5-methyltetrahydropteroyltriglutamate--homocysteine S-methyltransferase (A0A0D3B9K2) in Brassica oleracea

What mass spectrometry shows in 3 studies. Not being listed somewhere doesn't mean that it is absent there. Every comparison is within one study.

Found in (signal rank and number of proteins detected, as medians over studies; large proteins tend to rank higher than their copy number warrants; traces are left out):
  fermented cabbage (microbial community with Brassica oleracea) — no. 74 of 1000 (1 study)
  leaf — no. 340 of 5200 (1 study)

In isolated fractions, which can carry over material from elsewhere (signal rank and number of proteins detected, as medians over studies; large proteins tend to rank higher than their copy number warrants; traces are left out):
  apoplast, extracellular vesicles — no. 240 of 890 (1 study)